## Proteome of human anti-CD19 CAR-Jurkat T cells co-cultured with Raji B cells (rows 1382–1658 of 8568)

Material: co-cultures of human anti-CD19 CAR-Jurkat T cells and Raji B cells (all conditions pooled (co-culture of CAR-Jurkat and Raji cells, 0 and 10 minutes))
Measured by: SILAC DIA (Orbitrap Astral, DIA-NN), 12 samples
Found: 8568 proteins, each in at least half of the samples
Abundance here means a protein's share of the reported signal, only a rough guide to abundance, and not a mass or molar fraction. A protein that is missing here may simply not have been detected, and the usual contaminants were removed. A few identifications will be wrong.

Rank	Gene name	Abundance (%)	Found in
1382	CD37	0.014	12/12
1383	SPG11	0.014	12/12
1384	USO1	0.014	12/12
1385	POLM	0.014	12/12
1386	TERF2IP	0.014	12/12
1387	MRPS28	0.014	12/12
1388	CLASP1	0.014	12/12
1389	SLC25A15	0.014	12/12
1390	SRSF5	0.014	12/12
1391	TPM2	0.014	12/12
1392	RBM12	0.014	12/12
1393	PSMG1	0.014	12/12
1394	PDIA5	0.014	12/12
1395	ARF5	0.014	12/12
1396	TTC1	0.014	12/12
1397	RAB6A	0.014	12/12
1398	BTF3L4	0.014	12/12
1399	BOP1	0.014	12/12
1400	AP1M1	0.014	12/12
1401	RIC8A	0.014	12/12
1402	NHERF1	0.014	12/12
1403	ACTL6A	0.014	12/12
1404	PDS5A	0.014	12/12
1405	KMT2A	0.014	12/12
1406	CDK2	0.014	12/12
1407	SNRNP40	0.014	12/12
1408	GOLM2	0.014	12/12
1409	M6PR	0.014	12/12
1410	RBMX2	0.014	12/12
1411	CD70	0.014	12/12
1412	CFL2	0.014	12/12
1413	LARP1	0.013	12/12
1414	STK26	0.013	12/12
1415	MRPS16	0.013	12/12
1416	ENSA	0.013	12/12
1417	PGAM5	0.013	12/12
1418	PRKCA	0.013	12/12
1419	SEC23IP	0.013	12/12
1420	IGF2BP1	0.013	12/12
1421	TSFM	0.013	12/12
1422	DDX19A	0.013	12/12
1423	SACM1L	0.013	12/12
1424	GRB2	0.013	12/12
1425	COMT	0.013	12/12
1426	TTK	0.013	12/12
1427	TRMT112	0.013	12/12
1428	DHCR7	0.013	12/12
1429	ZAP70	0.013	12/12
1430	TMX2	0.013	12/12
1431	TUBB3	0.013	12/12
1432	DNAJA3	0.013	12/12
1433	XRN2	0.013	12/12
1434	PUS7	0.013	12/12
1435	GLE1	0.013	12/12
1436	SRSF10	0.013	12/12
1437	BTBD1	0.013	12/12
1438	GOLGA2	0.013	12/12
1439	CLEC11A	0.013	12/12
1440	THOC1	0.013	12/12
1441	DDX46	0.013	12/12
1442	TRAPPC3	0.013	12/12
1443	SMARCA4	0.013	12/12
1444	TASOR	0.013	12/12
1445	IPO4	0.013	12/12
1446	RAD23A	0.013	12/12
1447	CLNS1A	0.013	12/12
1448	RSU1	0.013	12/12
1449	NUCB2	0.013	12/12
1450	BLVRB	0.013	12/12
1451	APOO	0.013	12/12
1452	UBA2	0.013	12/12
1453	ZNF592	0.013	12/12
1454	DRAP1	0.013	12/12
1455	DTX3L	0.013	12/12
1456	CLPP	0.013	12/12
1457	SEC22B	0.013	12/12
1458	NAA50	0.013	12/12
1459	ITPR2	0.013	12/12
1460	AHCYL1	0.013	12/12
1461	SLC7A5	0.013	12/12
1462	UGGT1	0.013	12/12
1463	RIGI	0.013	12/12
1464	PRPSAP2	0.013	12/12
1465	SATB1	0.013	12/12
1466	NUP50	0.013	12/12
1467	DYNC1LI1	0.013	12/12
1468	MAD2L1	0.013	12/12
1469	PSMD10	0.013	12/12
1470	PAFAH1B1	0.013	12/12
1471	ATP13A1	0.013	12/12
1472	UTP15	0.013	12/12
1473	APOBEC3F	0.013	12/12
1474	PBK	0.013	12/12
1475	PES1	0.013	12/12
1476	NUCB1	0.013	12/12
1477	SYMPK	0.013	12/12
1478	PSMG2	0.013	12/12
1479	NDUFA9	0.013	12/12
1480	CEP290	0.013	12/12
1481	EPS15	0.013	12/12
1482	DYNLL2	0.013	12/12
1483	NHP2	0.013	12/12
1484	ARFGEF2	0.013	12/12
1485	GGH	0.013	12/12
1486	NAPA	0.013	12/12
1487	UFC1	0.013	12/12
1488	CHAF1A	0.013	12/12
1489	HLA-DPA1	0.013	12/12
1490	IRF2	0.013	12/12
1491	EXOC8	0.013	12/12
1492	CHCHD7	0.013	12/12
1493	FLOT2	0.013	12/12
1494	MED1	0.013	12/12
1495	LPXN	0.013	12/12
1496	MRPS23	0.013	12/12
1497	GOT1L1	0.013	12/12
1498	NCOA6	0.013	12/12
1499	SRP54	0.013	12/12
1500	NCAPD2	0.013	12/12
1501	DIS3	0.013	12/12
1502	CAB39	0.013	12/12
1503	CTSS	0.013	12/12
1504	BRD8	0.013	12/12
1505	RRS1	0.013	12/12
1506	TAOK1	0.013	12/12
1507	COX7A2	0.013	12/12
1508	SNX3	0.013	12/12
1509	LTN1	0.013	12/12
1510	UFL1	0.013	12/12
1511	DENND4A	0.013	12/12
1512	NFKB2	0.013	12/12
1513	CDC5L	0.013	12/12
1514	SPG7	0.013	12/12
1515	AFG3L2	0.013	12/12
1516	PDCD11	0.013	12/12
1517	ARHGEF2	0.013	12/12
1518	OPA1	0.013	12/12
1519	FIS1	0.013	12/12
1520	RCSD1	0.013	12/12
1521	RECQL	0.013	12/12
1522	NOC2L	0.013	12/12
1523	ZMYM4	0.013	12/12
1524	RAB18	0.013	12/12
1525	EPB41	0.013	12/12
1526	PTPN2	0.013	12/12
1527	NIP7	0.013	12/12
1528	COPS2	0.013	12/12
1529	AKAP9	0.013	12/12
1530	MAP2K1	0.013	12/12
1531	NFATC1	0.013	12/12
1532	ATXN2L	0.013	12/12
1533	TXNDC15	0.013	12/12
1534	GRWD1	0.013	12/12
1535	RTN3	0.012	12/12
1536	NDUFA8	0.012	12/12
1537	DARS2	0.012	12/12
1538	CHCHD3	0.012	12/12
1539	BIRC6	0.012	12/12
1540	NOL7	0.012	12/12
1541	CRYBG1	0.012	12/12
1542	TIAL1	0.012	12/12
1543	KDM3B	0.012	12/12
1544	THOP1	0.012	12/12
1545	ACADSB	0.012	12/12
1546	NDUFS2	0.012	12/12
1547	DDX18	0.012	12/12
1548	LYAR	0.012	12/12
1549	CAPN1	0.012	12/12
1550	ZNF638	0.012	12/12
1551	TRMT6	0.012	12/12
1552	FRYL	0.012	12/12
1553	SEPHS1	0.012	12/12
1554	CHMP5	0.012	12/12
1555	LMAN1	0.012	12/12
1556	SRRM1	0.012	12/12
1557	HUWE1	0.012	12/12
1558	SETD3	0.012	12/12
1559	NUP107	0.012	12/12
1560	FAM136A	0.012	12/12
1561	XIRP1	0.012	12/12
1562	RFX1	0.012	12/12
1563	SEC61A1	0.012	12/12
1564	AP2M1	0.012	12/12
1565	FLII	0.012	12/12
1566	VPS29	0.012	12/12
1567	PPP1R2	0.012	12/12
1568	CD1B	0.012	12/12
1569	RCC1L	0.012	12/12
1570	PFN2	0.012	12/12
1571	DDX31	0.012	12/12
1572	CYFIP2	0.012	12/12
1573	SPCS3	0.012	12/12
1574	RBCK1	0.012	12/12
1575	CDK11B	0.012	12/12
1576	MSI2	0.012	12/12
1577	IL31RA	0.012	11/12
1578	DHX30	0.012	12/12
1579	DDX42	0.012	12/12
1580	FBXO46	0.012	12/12
1581	POLE3	0.012	12/12
1582	CCDC47	0.012	12/12
1583	NTMT1	0.012	12/12
1584	CTU1	0.012	12/12
1585	MIS18BP1	0.012	12/12
1586	CNPY2	0.012	12/12
1587	THOC3	0.012	12/12
1588	HSDL1	0.012	12/12
1589	MRPS7	0.012	12/12
1590	DCAF1	0.012	12/12
1591	EIF2D	0.012	12/12
1592	MAP1A	0.012	12/12
1593	LANCL1	0.012	12/12
1594	CHMP4B	0.012	12/12
1595	SIPA1	0.012	12/12
1596	GPS1	0.012	12/12
1597	GNPDA1	0.012	12/12
1598	RMI1	0.012	12/12
1599	ACSL4	0.012	12/12
1600	PMPCA	0.012	12/12
1601	AK3	0.012	12/12
1602	GSK3B	0.012	12/12
1603	DBNL	0.012	12/12
1604	CCDC93	0.012	12/12
1605	ARHGAP19	0.012	12/12
1606	RPE	0.012	12/12
1607	AKR1A1	0.012	12/12
1608	DST	0.012	12/12
1609	WBP11	0.012	12/12
1610	SAMM50	0.012	12/12
1611	DRG1	0.012	12/12
1612	NCF1	0.012	12/12
1613	DICER1	0.012	12/12
1614	MYO18A	0.012	12/12
1615	CBX1	0.012	12/12
1616	LSG1	0.012	12/12
1617	HIP1R	0.012	12/12
1618	NCBP1	0.012	12/12
1619	BRI3BP	0.012	12/12
1620	LYPLA2	0.012	12/12
1621	PTGES2	0.012	12/12
1622	IARS2	0.012	12/12
1623	WNK1	0.012	12/12
1624	NUP205	0.012	12/12
1625	NUP155	0.012	12/12
1626	NIFK	0.012	12/12
1627	MTA2	0.012	12/12
1628	KIF5B	0.012	12/12
1629	NLN	0.012	12/12
1630	AGK	0.012	12/12
1631	CORO1C	0.012	12/12
1632	HSD17B12	0.012	12/12
1633	RUNX1	0.012	12/12
1634	RRP9	0.012	12/12
1635	XPO5	0.012	12/12
1636	MLLT10	0.012	12/12
1637	THUMPD3	0.012	12/12
1638	SEC23B	0.012	12/12
1639	CAPNS1	0.012	12/12
1640	HDGFL2	0.012	12/12
1641	CBFB	0.012	12/12
1642	FTSJ3	0.012	12/12
1643	CKS2	0.012	12/12
1644	DDX23	0.012	12/12
1645	NCK2	0.012	12/12
1646	AGFG2	0.012	12/12
1647	HPF1	0.012	12/12
1648	MVD	0.012	12/12
1649	AP1B1	0.012	12/12
1650	ATL3	0.012	12/12
1651	RDH11	0.012	12/12
1652	HM13	0.012	12/12
1653	RFC3	0.012	12/12
1654	SMS	0.012	12/12
1655	HELLS	0.012	12/12
1656	INPP5D	0.012	12/12
1657	VPS4A	0.012	12/12
1658	BAZ1A	0.012	12/12